# Lox, Protein-lysine 6-oxidase in Mus musculus

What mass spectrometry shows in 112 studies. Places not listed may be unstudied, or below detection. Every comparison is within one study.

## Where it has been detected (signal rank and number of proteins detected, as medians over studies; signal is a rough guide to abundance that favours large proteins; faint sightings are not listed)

- thoracic aorta  #190 of 7900 (1 study)
- middle cerebral artery  #100 of 1100 (1 study)
- calvaria  #300 of 4600 (1 study)
- aortic arch  #160 of 1300 (2 studies, 93 to 230)
- pericytes  #330 of 5000 (1 study)
- lymph node fibroblastic reticular cells  #250 of 2800 (1 study)
- small mesenteric artery  #180 of 1100 (1 study)
- aorta  #450 of 4000 (4 studies, 340 to 1100)
- tenocytes  #660 of 6200 (1 study)
- aortic root  #420 of 2400 (1 study)
- embryonic fibroblasts  #870 of 6500 (18 studies, middle half 610 to 1200)
- 3T3-L1 adipocytes  #600 of 3000 (1 study)
- amniotic fluid  #270 of 530 (1 study)
- lung fibroblasts  #1000 of 7100 (1 study)
- Pfa1 cells  #770 of 4100 (1 study)
- pulmonary artery smooth muscle cells  #580 of 2200 (1 study)
- Pfa1 embryonic fibroblasts  #580 of 1900 (1 study)
- CLU177 cells  #890 of 4100 (1 study)
- skin fibroblasts  #1000 of 5400 (1 study)
- MPC3 cells  #760 of 2500 (1 study)
- tendon  #750 of 2300 (3 studies, 120 to 2200)
- fibroblasts  #1300 of 6400 (2 studies, 1100 to 1500)
- forearm bone  #1400 of 6400 (1 study)
- ascites  #670 of 1500 (2 studies, 370 to 960)
- femur  #1100 of 3700 (2 studies, 23 to 2200)
- NIH-3T3 cells  #1400 of 4900 (7 studies, 820 to 3100)
- pelvis  #1700 of 6100 (1 study)
- ear dermis  #980 of 2000 (1 study)
- calvarial osteoblasts  #1500 of 4800 (1 study)
- C2C12 cells  #1800 of 6100 (2 studies, 1100 to 2500)
- sciatic nerve  #2000 of 6700 (4 studies, 1400 to 3400)
- cultured microglia  #2300 of 7000 (1 study)
- back skin dermis  #1200 of 1900 (1 study)
- forepaw  #1700 of 3500 (1 study)
- paw skin  #2500 of 6900 (2 studies, 2300 to 2600)
- cardiac outflow tract  #2700 of 6200 (1 study)
- saliva  #1800 of 2700 (1 study)
- soleus muscle  #2300 of 4200 (1 study)
- glomerulus  #2400 of 4000 (1 study)
- C2C12 myotubes  #2900 of 5400 (2 studies, 2600 to 3200)
- skin  #3000 of 5400 (2 studies, 1100 to 5000)
- MEF cells  #3000 of 5100 (1 study)
- kidney  #3700 of 6800 (1 study)
- lung  #4700 of 8400 (5 studies, 2100 to 5600)
- subcutaneous adipose tissue  #5000 of 8700 (1 study)
- visceral adipose tissue  #5500 of 8700 (1 study)

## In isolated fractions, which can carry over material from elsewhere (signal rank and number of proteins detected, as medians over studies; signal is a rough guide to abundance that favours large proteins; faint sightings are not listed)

- dermal fibroblasts, culture medium  #42 of 510 (3 studies, 17 to 98)
- embryonic fibroblasts, culture medium  #170 of 2200 (2 studies, 120 to 210)
- mouse embryonic fibroblasts, extracellular vesicles  #66 of 280 (1 study)
- pancreatic stellate cells, culture medium  #64 of 260 (1 study)
- 3T3-J2 fibroblasts, culture medium  #140 of 1100 (1 study)
- primary myoblasts, cytoplasm  #340 of 3800 (1 study)
- hepatic stellate cells, membranes  #340 of 3900 (1 study)
- C2C12 cells, extracellular vesicles  #140 of 540 (1 study)
- tail tendon, high salt/SDS extract  #220 of 1100 (1 study)
- astrocytes, culture medium  #530 of 3400 (1 study)
- embryonic fibroblasts, membranes  #610 of 3700 (1 study)
- C2C12 cells, nucleus  #1000 of 5800 (1 study)
- C2C12 cells, cytoplasm  #2000 of 6900 (1 study)

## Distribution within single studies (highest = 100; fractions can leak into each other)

- cultured microglia 100, BV-2 cells 1
- paw skin 100, sciatic nerve 63, dorsal root ganglion 21

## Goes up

- low-quality vs standard-quality feeder layer, medium at 6 h, in conditioned medium of lethally irradiated mouse 3T3-J2 fibroblast feeder cells: 2.4× (n=3)
- low-quality vs standard-quality feeder layer, medium at 16 h, in conditioned medium of lethally irradiated mouse 3T3-J2 fibroblast feeder cells: 1.9× (n=3)
- day 17 vs day 15, in amniotic fluid of mouse fetuses: 2.7× (n=3)
- day 17 vs day 11, in amniotic fluid of mouse fetuses: 7.5× (n=3)
- smooth muscle Srf knockout vs Cre-negative control, in whole aorta of Srf-floxed mice treated with tamoxifen: 2.1× (n=6)
- angiotensin II infusion vs no angiotensin II, in control mice, in whole aorta of Srf-floxed mice treated with tamoxifen: 1.5× (n=6)
- Zbed6 knockout vs wild type, in C2C12 mouse myoblast cells: 2×
- sorafenib vs DMSO, in C2C12 mouse myotubes: 1.9× (n=3)
- Acly shRNA knockdown vs control, in mouse C3H10T1/2 cells: 2× (n=3)
- DSS colitis vs untreated, in FFPE colon tissue of mice: quantified only in DSS (n=3)
- DSS colitis day 10 vs healthy, in decellularized extracellular matrix of colon from mice: 5.7× (n=5)
- CYLD-deficient vs wild-type, day 3 of reprogramming, in mouse embryonic fibroblasts and early iPSC colonies during reprogramming with Yamanaka factors: 2.7× (n=3)
- TGFB1 vs untreated, in wild-type hepatocytes, in conditioned medium (secretome) of cultured wild-type mouse hepatocytes: quantified only in WT TGFB1 (n=4)
- TGFB1 vs untreated, in c-Rel knockout hepatocytes, in conditioned medium (secretome) of cultured c-Rel knockout mouse hepatocytes: quantified only in cRel KO TGFB1 (n=4)
- Neisseria OMVs (50 µg/mL, 24 h) vs PBS, in mouse macrophages in culture: 3.8× (n=3)
- Ba-EVs (periodontitis model) vs control EVs, in extracellular vesicles from mouse macrophage cultures: 1.9× (n=3)
- day 21 vs day 7 of osteogenic differentiation, in matrix vesicles isolated from extracellular matrix of MC3T3-E1 mouse osteoblast cultures: 1.4× (n=3)
- osmotic stress (sucrose 450 mosm/L, 24 h) vs control medium, both mock transfected, in mouse embryonic fibroblast (MEF) cells: 2.6× (n=5)
- valinomycin with oleic acid vs valinomycin alone, in mouse NIH-3T3 fibroblasts: quantified only in Valinomycin + oleic acid (n=3)
- anoxia vs normoxia, both in soft collagen matrix, in NIH 3T3 mouse fibroblasts embedded in 3D collagen type I matrices: 1.8× (n=3)
- anoxia vs normoxia, both in stiff collagen matrix, in NIH 3T3 mouse fibroblasts embedded in 3D collagen type I matrices: 2.7× (n=3)
- ERK inhibitor (24 h) vs DMSO, in primary myoblasts isolated from mouse gastrocnemius muscle and expanded in culture: 8× (n=3)
- Pkp2 conditional knockout vs control, in right ventricle of mice: 2.1× (n=5)
- smooth muscle-specific LRP1 knockout vs wild type, in superior mesenteric artery of 14-week-old mice: 4.4× (n=4)
- oim/oim vs wild type, C57BL/6J background, in tail tendon of 18-week-old female C57BL/6J mice, high-salt and SDS extract fraction: 17× (n=3)

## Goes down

- Lactobacillus reuteri lysate vs untreated, day 2 of differentiation, in 3T3-L1 adipocytes differentiated in culture: 1.6× (n=4)
- 50 uM H2O2 for 12 h vs untreated, in mouse 661W photoreceptor-derived cells: 1.7× (n=3)
- 1 µM angiotensin II vs control, in small extracellular vesicles from mouse brain endothelial cells: 1.8× (n=3)
- miR-199a-3p mimic vs control mimic, in conditioned medium of cultured primary mouse cardiac non-myocytes: 3.9× (n=8)
- day 3 vs day 0 of reprogramming, wild-type, in mouse embryonic fibroblasts and early iPSC colonies during reprogramming with Yamanaka factors: 15× (n=3)
- day 3 vs day 0 of reprogramming, CYLD-deficient, in mouse embryonic fibroblasts and early iPSC colonies during reprogramming with Yamanaka factors: 5.3× (n=3)
- 200 nM halofuginone (5 h) vs untreated, in eIF2α S/S cells, in mouse embryonic fibroblasts with wild-type eIF2α (S/S): 2.5× (n=2)
- Dmxl1 and Dmxl2 double knockout vs control sgRNA, in conditioned Opti-MEM medium (secretome) of doxycycline-induced Cas9 mouse embryonic fibroblasts: 7.3× (n=5)
- medium from Atg7 knockout adipocytes vs medium from wild type adipocytes, both on high-fat diet, in medium conditioned for 24 h by gonadal white adipose tissue adipocytes from high-fat-diet-fed mice: 2.8× (n=4)
- hypoxia (10% O2) 48 h vs normoxia, in mouse HL-1 cardiomyocyte cells: 2.9× (n=3)
- 4 weeks vs 1 week of age, in liver of C57BL/6J mice: 5.4× (n=10)
- RNF185 shRNA knockdown vs empty pLKO vector control, in mouse prostate cancer MPC3 cells: 1.8× (n=3)
- valinomycin vs vehicle, in mouse NIH-3T3 fibroblasts: quantified only in DMSO control (n=3)
- Erk1 R84S vs wild-type Erk1, day 3, in NIH3T3 mouse fibroblast stable clones expressing human Erk1: 2.1× (n=3)
- Erk1 R84H vs wild-type Erk1, day 3, in NIH3T3 mouse fibroblast stable clones expressing human Erk1: 2.4× (n=3)
- 14-week-old vs 4-week-old females, in paw skin (dermis and epidermis) of C57BL/6J mice: 3.5× (n=4)
- 14-week-old vs 4-week-old females, in sciatic nerve of C57BL/6J mice: 2× (n=3)
- spared nerve injury vs sham surgery, 14 days after, in sciatic nerve of 4-week-old male mice: 1.7× (n=6)

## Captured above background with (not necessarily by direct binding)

- ATG7(2) pull-down vs empty vector pull-down, in anti-FLAG pull-downs from Atg7 knockout mouse embryonic fibroblasts: 3.6× (n=3)
- BirA*-PDLIM5 proximity labelling vs BirA* control, in streptavidin pull-downs of biotinylated proteins from mouse im-PSC-C2 pancreatic fibroblasts: 2.4× (n=3)
- BirA*-PINCH proximity labelling vs BirA* control, in streptavidin pull-downs of biotinylated proteins from mouse im-PSC-C2 pancreatic fibroblasts: 2.2× (n=3)
- BirA*-zyxin proximity labelling vs BirA* control, in streptavidin pull-downs of biotinylated proteins from mouse im-PSC-C2 pancreatic fibroblasts: 2.5× (n=3)

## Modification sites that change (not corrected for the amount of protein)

- S102 phosphorylation (P28301): HBSS starvation (1 h) vs fed DMEM, in ULK1-re-expressing cells, in ULK1/ULK2 double knockout mouse embryonic fibroblasts: 4.1× higher (n=5)
- S102 phosphorylation (P28301): 32 °C vs 37 °C, both in 350 mOsm/l medium, in quiescent primary lung fibroblasts from mice, grown to confluence in culture: 1.9× higher (n=2)
- S142 phosphorylation (P28301): HBSS starvation (1 h) vs fed DMEM, in ULK1-re-expressing cells, in ULK1/ULK2 double knockout mouse embryonic fibroblasts: 4× higher (n=5)
- S142 phosphorylation (P28301): 32 °C vs 37 °C, both in 350 mOsm/l medium, in quiescent primary lung fibroblasts from mice, grown to confluence in culture: 1.5× higher (n=2)
- T100 phosphorylation (P28301): 32 °C vs 37 °C, both in 350 mOsm/l medium, in quiescent primary lung fibroblasts from mice, grown to confluence in culture: 1.7× higher (n=2)